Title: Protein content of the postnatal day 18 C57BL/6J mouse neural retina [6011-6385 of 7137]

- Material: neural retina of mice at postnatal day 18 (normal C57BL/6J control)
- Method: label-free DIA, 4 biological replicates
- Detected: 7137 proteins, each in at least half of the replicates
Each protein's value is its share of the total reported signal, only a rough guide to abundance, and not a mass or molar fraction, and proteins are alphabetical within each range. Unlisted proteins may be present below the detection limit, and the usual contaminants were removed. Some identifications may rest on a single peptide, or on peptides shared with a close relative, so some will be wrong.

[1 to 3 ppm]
- Aagab (Alpha- and gamma-adaptin-binding protein p34) [Q8R2R3]
- Abcd4 (Lysosomal cobalamin transporter ABCD4) [O89016]
- Accs (1-aminocyclopropane-1-carboxylate synthase-like protein 1) [A2AIG8]
- Acot2 (Acyl-coenzyme A thioesterase 2, mitochondrial) [Q9QYR9]
- Acp6 (Lysophosphatidic acid phosphatase type 6) [Q8BP40]
- Acy3 (N-acyl-aromatic-L-amino acid amidohydrolase (carboxylate-forming)) [Q91XE4]
- Adamts1 (A disintegrin and metalloproteinase with thrombospondin motifs 1) [P97857]
- Adat2 (tRNA-specific adenosine deaminase 2) [Q6P6J0]
- Adcy1 (Adenylate cyclase type 1) [O88444]
- Aftph (Aftiphilin) [Q80WT5]
- Ahsa2 (Activator of 90 kDa heat shock protein ATPase homolog 2) [Q8N9S3]
- Ajm1 (Apical junction component 1 homolog) [A2AJA9]
- Akt1s1 (Proline-rich AKT1 substrate 1) [Q9D1F4]
- Aldh1b1 (Aldehyde dehydrogenase X, mitochondrial) [Q9CZS1]
- Alk (ALK tyrosine kinase receptor) [P97793]
- Ankib1 (Ankyrin repeat and IBR domain-containing protein 1) [Q6ZPS6]
- Ap4m1 (AP-4 complex subunit mu-1) [Q9JKC7]
- Ap5z1 (AP-5 complex subunit zeta-1) [Q3U829]
- Apoa4 (Apolipoprotein A-IV) [P06728]
- Arf5 (ADP-ribosylation factor 5) [P84084]
- Arhgef18 (Rho guanine nucleotide exchange factor 18) [Q6P9R4]
- Arhgef25 (Rho guanine nucleotide exchange factor 25) [Q9CWR0]
- Ascc1 (Activating signal cointegrator 1 complex subunit 1) [Q9D8Z1]
- Asxl2 (Putative Polycomb group protein ASXL2) [Q8BZ32]
- Atg13 (Autophagy-related protein 13) [Q91YI1]
- Atxn1 (Ataxin-1) [P54254]
- B9d2 (B9 domain-containing protein 2) [Q3UK10]
- Bap1 (Ubiquitin carboxyl-terminal hydrolase BAP1) [Q99PU7]
- Bcl10 (B-cell lymphoma/leukemia 10) [Q9Z0H7]
- Bet1l (BET1-like protein) [O35153]
- Bgn (Biglycan) [P28653]
- Bltp2 (Bridge-like lipid transfer protein family member 2) [Q5SYL3]
- Brinp2 (BMP/retinoic acid-inducible neural-specific protein 2) [Q6DFY8]
- Btbd17 (BTB/POZ domain-containing protein 17) [Q9DB72]
- Btd (Biotinidase) [Q8CIF4]
- Bysl (Bystin) [O54825]
- Cacna1b (Voltage-dependent N-type calcium channel subunit alpha-1B) [O55017]
- Camk2n1 (Calcium/calmodulin-dependent protein kinase II inhibitor 1) [Q6QWF9]
- Carmil3 (Capping protein, Arp2/3 and myosin-I linker protein 3) [Q3UFQ8]
- Casp2 (Caspase-2) [P29594]
- Casp9 (Caspase-9) [Q8C3Q9]
- Cbarp (Voltage-dependent calcium channel beta subunit-associated regulatory protein) [Q66L44]
- Ccdc186 (Coiled-coil domain-containing protein 186) [Q8C9S4]
- Ccdc90b (Coiled-coil domain-containing protein 90B, mitochondrial) [Q8C3X2]
- Cdh4 (Cadherin-4) [P39038]
- Cdk2ap1 (Cyclin-dependent kinase 2-associated protein 1) [O35207]
- Cdr2l (Cerebellar degeneration-related protein 2-like) [A2A6T1]
- Cep128 (Centrosomal protein of 128 kDa) [Q8BI22]
- Cep41 (Centrosomal protein of 41 kDa) [Q99NF3]
- Cerk (Ceramide kinase) [Q8K4Q7]
- Cers2 (Ceramide synthase 2) [Q924Z4]
- Cgnl1 (Cingulin-like protein 1) [Q6AW69]
- Cnn2 (Calponin-2) [Q08093]
- Cntn6 (Contactin-6) [Q9JMB8]
- Coq7 (NADPH-dependent 3-demethoxyubiquinone 3-hydroxylase, mitochondrial) [P97478]
- Coq8a (Atypical kinase COQ8A, mitochondrial) [Q60936]
- Coq9 (Ubiquinone biosynthesis protein COQ9, mitochondrial) [Q8K1Z0]
- Cpd (Carboxypeptidase D) [O89001]
- Crygs (Gamma-crystallin S) [O35486]
- Csnk1g1 (Casein kinase I isoform gamma-1) [Q8BTH8]
- Csrp3 (Cysteine and glycine-rich protein 3) [P50462]
- Cwf19l2 (CWF19-like protein 2) [Q8BG79]
- Cx3cl1 (Fractalkine) [O35188]
- Cyp2s1 (Cytochrome P450 2S1) [Q9DBX6]
- Cyp7b1 (Cytochrome P450 7B1) [Q60991]
- D17h6s53e (Uncharacterized protein C6orf47 homolog) [Q9Z1R4]
- Dagla (Diacylglycerol lipase-alpha) [Q6WQJ1]
- Dbp (D site-binding protein) [Q60925]
- Dchs1 (Protocadherin-16) [E9PVD3]
- Dctpp1 (dCTP pyrophosphatase 1) [Q9QY93]
- Dcun1d3 (DCN1-like protein 3) [Q8K0V2]
- Ddx24 (ATP-dependent RNA helicase DDX24) [Q9ESV0]
- Def8 (Differentially expressed in FDCP 8) [Q99J78]
- Dffb (DNA fragmentation factor subunit beta) [O54788]
- Dgcr8 (Microprocessor complex subunit DGCR8) [Q9EQM6]
- Dgkq (Diacylglycerol kinase theta) [Q6P5E8]
- Dhcr24 (Delta(24)-sterol reductase) [Q8VCH6]
- Dhx40 (Probable ATP-dependent RNA helicase DHX40) [Q6PE54]
- Disp2 (Protein dispatched homolog 2) [Q8CIP5]
- Dkk3 (Dickkopf-related protein 3) [Q9QUN9]
- Dnaaf5 (Dynein axonemal assembly factor 5) [B9EJR8]
- Dnajc18 (DnaJ homolog subfamily C member 18) [Q9CZJ9]
- Dop1a (Protein DOP1A) [Q8BL99]
- Dph7 (Diphthine methyltransferase) [Q9CYU6]
- Drosha (Ribonuclease 3) [Q5HZJ0]
- Dvl1 (Segment polarity protein dishevelled homolog DVL-1) [P51141]
- Eapp (E2F-associated phosphoprotein) [Q5BU09]
- Edc3 (Enhancer of mRNA-decapping protein 3) [Q8K2D3]
- Eloa (Elongin-A) [Q8CB77]
- Elovl2 (Very long chain fatty acid elongase 2) [Q9JLJ4]
- Enox1 (Ecto-NOX disulfide-thiol exchanger 1) [Q8BHR2]
- Eogt (EGF domain-specific O-linked N-acetylglucosamine transferase) [Q8BYW9]
- Epb41l4a (Band 4.1-like protein 4A) [P52963]
- Epha4 (Ephrin type-A receptor 4) [Q03137]
- Epha8 (Ephrin type-A receptor 8) [O09127]
- Ephb3 (Ephrin type-B receptor 3) [P54754]
- Erc2 (ERC protein 2) [Q6PH08]
- Ero1b (ERO1-like protein beta) [Q8R2E9]
- Etv6 (Transcription factor ETV6) [P97360]
- Exd2 (Exonuclease 3'-5' domain-containing protein 2) [Q8VEG4]
- Exoc6 (Exocyst complex component 6) [Q8R313]
- Fabp12 (Fatty acid-binding protein 12) [Q9DAK4]
- Fads3 (Fatty acid desaturase 3) [Q9JJE7]
- Fam107b (Protein FAM107B) [Q3TGF2]
- Fam210a (Protein FAM210A) [Q8BGY7]
- Fap (Prolyl endopeptidase FAP) [P97321]
- Fars2 (Phenylalanine--tRNA ligase, mitochondrial) [Q99M01]
- Fbn1 (Fibrillin-1) [Q61554]
- Fbxo11 (F-box only protein 11) [Q7TPD1]
- Fbxo4 (F-box only protein 4) [Q8CHQ0]
- Ferry3 (FERRY endosomal RAB5 effector complex subunit 3) [Q91YN0]
- Fgfr1op2 (FGFR1 oncogene partner 2 homolog) [Q9CRA9]
- Fkbp15 (FK506-binding protein 15) [Q6P9Q6]
- Fnip1 (Folliculin-interacting protein 1) [Q68FD7]
- Foxred2 (FAD-dependent oxidoreductase domain-containing protein 2) [Q3USW5]
- Fra10ac1 (Protein FRA10AC1 homolog) [Q8BP78]
- Ftsj3 (pre-rRNA 2'-O-ribose RNA methyltransferase FTSJ3) [Q9DBE9]
- Fundc1 (FUN14 domain-containing protein 1) [Q9DB70]
- Fzd7 (Frizzled-7) [Q61090]
- Gal3st3 (Galactose-3-O-sulfotransferase 3) [P61315]
- Galns (N-acetylgalactosamine-6-sulfatase) [Q571E4]
- Gemin7 (Gem-associated protein 7) [Q9CWY4]
- Gfod2 (Glucose-fructose oxidoreductase domain-containing protein 2) [Q9CYH5]
- Gfra1 (GDNF family receptor alpha-1) [P97785]
- Gigyf1 (GRB10-interacting GYF protein 1) [Q99MR1]
- Glyctk (Glycerate kinase) [Q8QZY2]
- Gpatch1 (G patch domain-containing protein 1) [Q9DBM1]
- Gpc4 (Glypican-4) [P51655]
- Gpn3 (GPN-loop GTPase 3) [Q9D3W4]
- Gpnmb (Transmembrane glycoprotein NMB) [Q99P91]
- Grin2b (Glutamate receptor ionotropic, NMDA 2B) [Q01097]
- Grm3 (Metabotropic glutamate receptor 3) [Q9QYS2]
- Gtf2h3 (General transcription factor IIH subunit 3) [Q8VD76]
- Gucy2d (Guanylate cyclase D) [A0A0U1RPR8]
- Gusb (Beta-glucuronidase) [P12265]
- H6pd (GDH/6PGL endoplasmic bifunctional protein) [Q8CFX1]
- Hecw1 (E3 ubiquitin-protein ligase HECW1) [Q8K4P8]
- Helb (DNA helicase B) [Q6NVF4]
- Hexa (Beta-hexosaminidase subunit alpha) [P29416]
- Hmgcll1 (3-hydroxy-3-methylglutaryl-CoA lyase, cytoplasmic) [Q8JZS7]
- Ifi35 (Interferon-induced 35 kDa protein homolog) [Q9D8C4]
- Ift43 (Intraflagellar transport protein 43 homolog) [Q9DA69]
- Ift80 (Intraflagellar transport protein 80 homolog) [Q8K057]
- Il6st (Interleukin-6 receptor subunit beta) [Q00560]
- Ino80 (Chromatin-remodeling ATPase INO80) [Q6ZPV2]
- Ints7 (Integrator complex subunit 7) [Q7TQK1]
- Iqgap2 (Ras GTPase-activating-like protein IQGAP2) [Q3UQ44]
- Ireb2 (Iron-responsive element-binding protein 2) [Q811J3]
- Irf3 (Interferon regulatory factor 3) [P70671]
- Irgm1 (Immunity-related GTPase family M protein 1) [Q60766]
- Itprid2 (Protein ITPRID2) [Q922B9]
- Kcnc3 (Voltage-gated potassium channel KCNC3) [Q63959]
- Kcnip3 (Calsenilin) [Q9QXT8]
- Kifc2 (Kinesin-like protein KIFC2) [O08672]
- Klhdc4 (Kelch domain-containing protein 4) [Q921I2]
- Klhdc8a (Kelch domain-containing protein 8A) [Q91XA8]
- Kti12 (Protein KTI12 homolog) [Q9D1R2]
- Laptm4a (Lysosomal-associated transmembrane protein 4A) [Q60961]
- Lhx2 (LIM/homeobox protein Lhx2) [Q9Z0S2]
- Lipe (Hormone-sensitive lipase) [P54310]
- Lmbr1 (Limb region 1 protein) [Q9JIT0]
- Lmbrd2 (G-protein coupled receptor-associated protein LMBRD2) [Q8C561]
- Lpin2 (Phosphatidate phosphatase LPIN2) [Q99PI5]
- Lpl (Lipoprotein lipase) [P11152]
- Lrch3 (DISP complex protein LRCH3) [Q8BVU0]
- Lrp4 (Low-density lipoprotein receptor-related protein 4) [Q8VI56]
- Lrrc4c (Leucine-rich repeat-containing protein 4C) [Q8C031]
- Lrrc8e (Volume-regulated anion channel subunit LRRC8E) [Q66JT1]
- Lrrtm2 (Leucine-rich repeat transmembrane neuronal protein 2) [Q8BGA3]
- Lrrtm3 (Leucine-rich repeat transmembrane neuronal protein 3) [Q8BZ81]
- Maf1 (Repressor of RNA polymerase III transcription MAF1 homolog) [Q9D0U6]
- Man2b2 (Epididymis-specific alpha-mannosidase) [O54782]
- Mcts2 (Malignant T-cell-amplified sequence 2) [Q9CQ21]
- Med21 (Mediator of RNA polymerase II transcription subunit 21) [Q9CQ39]
- Mib1 (E3 ubiquitin-protein ligase MIB1) [Q80SY4]
- Mib2 (E3 ubiquitin-protein ligase MIB2) [Q8R516]
- Mid1ip1 (Mid1-interacting protein 1) [Q9CQ20]
- Mkrn1 (E3 ubiquitin-protein ligase makorin-1) [Q9QXP6]
- Mllt10 (Protein AF-10) [O54826]
- Mllt11 (Protein AF1q) [P97783]
- Mnat1 (CDK-activating kinase assembly factor MAT1) [P51949]
- Mnt (Max-binding protein MNT) [O08789]
- Mob4 (MOB-like protein phocein) [Q6PEB6]
- Mpnd (MPN domain-containing protein) [Q3TV65]
- Mrpl32 (Large ribosomal subunit protein bL32m) [Q9DCI9]
- Mrpl33 (Large ribosomal subunit protein bL33m) [Q9CQP0]
- Mrps6 (Small ribosomal subunit protein bS6m) [P58064]
- Msl3 (MSL complex subunit 3) [Q9WVG9]
- Mtcp1 (Protein p13 MTCP-1) [Q60945]
- Mtpap (Poly(A) RNA polymerase, mitochondrial) [Q9D0D3]
- Mtrfr (Mitochondrial translation release factor in rescue) [Q80VP5]
- Mttp (Microsomal triglyceride transfer protein large subunit) [O08601]
- Myl1 (Myosin light chain 1/3, skeletal muscle isoform) [P05977]
- Mysm1 (Deubiquitinase MYSM1) [Q69Z66]
- Nars2 (Asparaginyl-tRNA synthetase) [Q8BGV0]
- Ndufb4 (NADH dehydrogenase [ubiquinone] 1 beta subcomplex subunit 4) [Q9CQC7]
- Nek4 (Serine/threonine-protein kinase Nek4) [Q9Z1J2]
- Nek9 (Serine/threonine-protein kinase Nek9) [Q8K1R7]
- Nemf (Ribosome quality control complex subunit NEMF) [Q8CCP0]
- Nfkb1 (Nuclear factor NF-kappa-B p105 subunit) [P25799]
- Ngdn (Neuroguidin) [Q9DB96]
- Nkrf (NF-kappa-B-repressing factor) [Q8BY02]
- Nom1 (Nucleolar MIF4G domain-containing protein 1) [Q3UFM5]
- Nos1ap (Carboxyl-terminal PDZ ligand of neuronal nitric oxide synthase protein) [Q9D3A8]
- Nr1d1 (Nuclear receptor subfamily 1 group D member 1) [Q3UV55]
- Nyx (Nyctalopin) [P83503]
- Ofd1 (Centriole and centriolar satellite protein OFD1) [Q80Z25]
- Ogfrl1 (Opioid growth factor receptor-like protein 1) [Q8VE52]
- Olfm2 (Noelin-2) [Q8BM13]
- Optc (Opticin) [Q920A0]
- Orc3 (Origin recognition complex subunit 3) [Q9JK30]
- Oxsm (3-oxoacyl-[acyl-carrier-protein] synthase, mitochondrial) [Q9D404]
- P01864 (Ig gamma-2A chain C region secreted form)
- Parm1 (Prostate androgen-regulated mucin-like protein 1 homolog) [Q923D3]
- Parp12 (Protein mono-ADP-ribosyltransferase PARP12) [Q8BZ20]
- Parp3 (Protein mono-ADP-ribosyltransferase PARP3) [Q3ULW8]
- Patl1 (Protein PAT1 homolog 1) [Q3TC46]
- Pcdh15 (Protocadherin-15) [Q99PJ1]
- Pcdh19 (Protocadherin-19) [Q80TF3]
- Pcnx3 (Pecanex-like protein 3) [Q8VI59]
- Pdcd2 (Programmed cell death protein 2) [P46718]
- Pdcd7 (Programmed cell death protein 7) [Q9WTY1]
- Pdp1 ([Pyruvate dehydrogenase [acetyl-transferring]]-phosphatase 1, mitochondrial) [Q3UV70]
- Pdpn (Podoplanin) [Q62011]
- Pdzd8 (PDZ domain-containing protein 8) [B9EJ80]
- Pex1 (Peroxisomal ATPase PEX1) [Q5BL07]
- Pex3 (Peroxisomal biogenesis factor 3) [Q9QXY9]
- Pgap4 (GPI-N-acetylgalactosamine transferase PGAP4) [Q91YV9]
- Phf12 (PHD finger protein 12) [Q5SPL2]
- Phka2 (Phosphorylase b kinase regulatory subunit alpha, liver isoform) [Q8BWJ3]
- Plcb3 (1-phosphatidylinositol 4,5-bisphosphate phosphodiesterase beta-3) [P51432]
- Plcg2 (1-phosphatidylinositol 4,5-bisphosphate phosphodiesterase gamma-2) [Q8CIH5]
- Plekha2 (Pleckstrin homology domain-containing family A member 2) [Q9ERS5]
- Plppr4 (Phospholipid phosphatase-related protein type 4) [Q7TME0]
- Pold4 (DNA polymerase delta subunit 4) [Q9CWP8]
- Pon3 (Serum paraoxonase/lactonase 3) [Q62087]
- Ppif (Peptidyl-prolyl cis-trans isomerase F, mitochondrial) [Q99KR7]
- Ppp1r17 (Protein phosphatase 1 regulatory subunit 17) [Q9Z2E4]
- Ppp2r1b (Serine/threonine-protein phosphatase 2A 65 kDa regulatory subunit A beta isoform) [Q7TNP2]
- Prcp (Lysosomal Pro-X carboxypeptidase) [Q7TMR0]
- Prdm8 (PR domain zinc finger protein 8) [Q8BZ97]
- Prps2 (Ribose-phosphate pyrophosphokinase 2) [Q9CS42]
- Prr14 (Proline-rich protein 14) [Q7TPN9]
- Prss16 (Thymus-specific serine protease) [Q9QXE5]
- Ptrhd1 (Putative peptidyl-tRNA hydrolase PTRHD1) [D3Z4S3]
- Pus10 (tRNA pseudouridine synthase Pus10) [Q9D3U0]
- Q8C5K5 (Uncharacterized protein CXorf38 homolog)
- Q8K207 (Uncharacterized protein C1orf21 homolog)
- Q8VE95 (UPF0598 protein C8orf82 homolog)
- Q91WD4 (UPF0415 protein C7orf25 homolog)
- R3hcc1l (Coiled-coil domain-containing protein R3HCC1L) [Q8BJM3]
- Rab15 (Ras-related protein Rab-15) [Q8K386]
- Rab36 (Ras-related protein Rab-36) [Q8CAM5]
- Rab8b (Ras-related protein Rab-8B) [P61028]
- Rabepk (Rab9 effector protein with kelch motifs) [Q8VCH5]
- Rad17 (Cell cycle checkpoint protein RAD17) [Q6NXW6]
- Ralgapa2 (Ral GTPase-activating protein subunit alpha-2) [A3KGS3]
- Ralyl (RNA-binding Raly-like protein) [Q8BTF8]
- Rbm19 (Probable RNA-binding protein 19) [Q8R3C6]
- Rcn3 (Reticulocalbin-3) [Q8BH97]
- Rgl3 (Ral guanine nucleotide dissociation stimulator-like 3) [Q3UYI5]
- Rgs10 (Regulator of G-protein signaling 10) [Q9CQE5]
- Rgs11 (Regulator of G-protein signaling 11) [Q9Z2H1]
- Ripor1 (Rho family-interacting cell polarization regulator 1) [Q68FE6]
- Rnf220 (E3 ubiquitin-protein ligase Rnf220) [Q6PDX6]
- Robo1 (Roundabout homolog 1) [O89026]
- Robo2 (Roundabout homolog 2) [Q7TPD3]
- Rpe65 (Retinoid isomerohydrolase) [Q91ZQ5]
- Rpf1 (Ribosome production factor 1) [Q7TND5]
- Rpia (Ribose-5-phosphate isomerase) [P47968]
- Rpp25l (Ribonuclease P protein subunit p25-like protein) [Q99JH1]
- Rps6ka1 (Ribosomal protein S6 kinase alpha-1) [P18653]
- Rrp1 (Ribosomal RNA processing protein 1 homolog A) [P56183]
- Rrp15 (RRP15-like protein) [Q9CYX7]
- Rttn (Rotatin) [Q8R4Y8]
- S100a16 (Protein S100-A16) [Q9D708]
- Samd4b (Protein Smaug homolog 2) [Q80XS6]
- Saraf (Store-operated calcium entry-associated regulatory factor) [Q8R3Q0]
- Scn1b (Sodium channel regulatory subunit beta-1) [P97952]
- Scnm1 (Sodium channel modifier 1) [Q8K136]
- Secisbp2l (Selenocysteine insertion sequence-binding protein 2-like) [Q6A098]
- Sema4b (Semaphorin-4B) [Q62179]
- Sema4c (Semaphorin-4C) [Q64151]
- Serinc3 (Serine incorporator 3) [Q9QZI9]
- Serpinc1 (Antithrombin-III) [P32261]
- Setd2 (Histone-lysine N-methyltransferase SETD2) [E9Q5F9]
- Sgf29 (SAGA-associated factor 29) [Q9DA08]
- Sgsm3 (Small G protein signaling modulator 3) [Q8VCZ6]
- Sh3gl3 (Endophilin-A3) [Q62421]
- Shd (SH2 domain-containing adapter protein D) [O88834]
- Sike1 (Suppressor of IKBKE 1) [Q9CPR7]
- Sipa1l1 (Signal-induced proliferation-associated 1-like protein 1) [Q8C0T5]
- Sirt1 (NAD-dependent protein deacetylase sirtuin-1) [Q923E4]
- Slc18a2 (Synaptic vesicular amine transporter) [Q8BRU6]
- Slc24a4 (Sodium/potassium/calcium exchanger 4) [Q8CGQ8]
- Slc25a19 (Mitochondrial thiamine pyrophosphate carrier) [Q9DAM5]
- Slc25a32 (Solute carrier family 25 member 32) [Q8BMG8]
- Slc25a40 (Mitochondrial glutathione transporter SLC25A40) [Q8BGP6]
- Slc38a1 (Sodium-coupled neutral amino acid symporter 1) [Q8K2P7]
- Slc39a14 (Metal cation symporter ZIP14) [Q75N73]
- Slc39a4 (Zinc transporter ZIP4) [Q78IQ7]
- Slc6a20b (Sodium- and chloride-dependent transporter XTRP3B) [O88575]
- Slc6a7 (Sodium-dependent proline transporter) [Q6PGE7]
- Slc7a8 (Large neutral amino acids transporter small subunit 2) [Q9QXW9]
- Smg5 (Nonsense-mediated mRNA decay factor SMG5) [Q6ZPY2]
- Snap23 (Synaptosomal-associated protein 23) [O09044]
- Snap29 (Synaptosomal-associated protein 29) [Q9ERB0]
- Sntg2 (Gamma-2-syntrophin) [Q925E0]
- Snx8 (Sorting nexin-8) [Q8CFD4]
- Sorbs3 (Vinexin) [Q9R1Z8]
- Sp3 (Transcription factor Sp3) [O70494]
- Specc1l (Cytospin-A) [Q2KN98]
- Spire1 (Protein spire homolog 1) [Q52KF3]
- Spock3 (Testican-3) [Q8BKV0]
- Spout1 (28S rRNA (uridine-N(3))-methyltransferase) [Q3UHX9]
- Sppl2b (Signal peptide peptidase-like 2B) [Q3TD49]
- Srpk1 (SRSF protein kinase 1) [O70551]
- Stat5a (Signal transducer and activator of transcription 5A) [P42230]
- Stk11ip (Serine/threonine-protein kinase 11-interacting protein) [Q3TAA7]
- Stx18 (Syntaxin-18) [Q8VDS8]
- Stx4 (Syntaxin-4) [P70452]
- Stxbp5l (Syntaxin-binding protein 5-like) [Q5DQR4]
- Sybu (Syntabulin) [Q8BHS8]
- Szrd1 (SUZ RNA-binding domain-containing) [Q6NXN1]
- Tacr1 (Substance-P receptor) [P30548]
- Tagln (Transgelin) [P37804]
- Tasor (Protein TASOR) [Q69ZR9]
- Tasp1 (Threonine aspartase 1) [Q8R1G1]
- Tbc1d32 (Protein broad-minded) [Q3URV1]
- Tbc1d4 (TBC1 domain family member 4) [Q8BYJ6]
- Tbc1d8b (TBC1 domain family member 8B) [A3KGB4]
- Tcaf1 (TRPM8 channel-associated factor 1) [Q8BNE1]
- Tcf25 (Ribosome quality control complex subunit TCF25) [Q8R3L2]
- Tcp11 (T-complex protein 11) [Q01755]
- Tctn1 (Tectonic-1) [Q8BZ64]
- Tenm1 (Teneurin-1) [Q9WTS4]
- Tgs1 (Trimethylguanosine synthase) [Q923W1]
- Tlcd4 (TLC domain-containing protein 4) [Q8CGF5]
- Tlk2 (Serine/threonine-protein kinase tousled-like 2) [O55047]
- Tmem126b (Complex I assembly factor TMEM126B, mitochondrial) [Q9D1R1]
- Tmem127 (Transmembrane protein 127) [Q8BGP5]
- Tmlhe (Trimethyllysine dioxygenase, mitochondrial) [Q91ZE0]
- Tpd52l1 (Tumor protein D53) [O54818]
- Tpm2 (Tropomyosin beta chain) [P58774]
- Traf2 (TNF receptor-associated factor 2) [P39429]
- Trhde (Thyrotropin-releasing hormone-degrading ectoenzyme) [Q8K093]
- Triap1 (TP53-regulated inhibitor of apoptosis 1) [Q9D8Z2]
- Trim21 (E3 ubiquitin-protein ligase TRIM21) [Q62191]
- Trit1 (tRNA dimethylallyltransferase) [Q80UN9]
- Tspan3 (Tetraspanin-3) [Q9QY33]
- Ttc12 (Tetratricopeptide repeat protein 12) [Q8BW49]
- Tut1 (Speckle targeted PIP5K1A-regulated poly(A) polymerase) [Q8R3F9]
- Txlna (Alpha-taxilin) [Q6PAM1]
- Tyw3 (tRNA wybutosine-synthesizing protein 3 homolog) [Q8BSA9]
- Ubac1 (Ubiquitin-associated domain-containing protein 1) [Q8VDI7]
- Ubash3b (Ubiquitin-associated and SH3 domain-containing protein B) [Q8BGG7]
- Ubxn2b (UBX domain-containing protein 2B) [Q0KL01]
- Utp15 (U3 small nucleolar RNA-associated protein 15 homolog) [Q8C7V3]
- Utp4 (U3 small nucleolar RNA-associated protein 4 homolog) [Q8R2N2]
- Vcpkmt (Protein N-lysine methyltransferase METTL21D) [Q8C436]
- Vma12 (Vacuolar ATPase assembly protein VMA12) [Q5SYH2]
- Vps13b (Intermembrane lipid transfer protein VPS13B) [Q80TY5]
- Vtn (Vitronectin) [P29788]
- Wac (WW domain-containing adapter protein with coiled-coil) [Q924H7]
- Wdr75 (WD repeat-containing protein 75) [Q3U821]
- Yod1 (Ubiquitin thioesterase OTU1) [Q8CB27]
- Zdhhc12 (Palmitoyltransferase ZDHHC12) [Q8VC90]
- Zfx (Zinc finger X-chromosomal protein) [P17012]
- Znf280d (Zinc finger protein 280D) [Q68FE8]
- Znf316 (Zinc finger protein 316) [Q6PGE4]
- Znf609 (Zinc finger protein 609) [Q8BZ47]
- Znf672 (Zinc finger protein 672) [Q99LH4]
- Znf800 (Zinc finger protein 800) [Q0VEE6]
- Znf865 (Zinc finger protein 865) [Q3U3I9]
- Zrsr2 (U2 small nuclear ribonucleoprotein auxiliary factor 35 kDa subunit-related protein 2) [Q62377]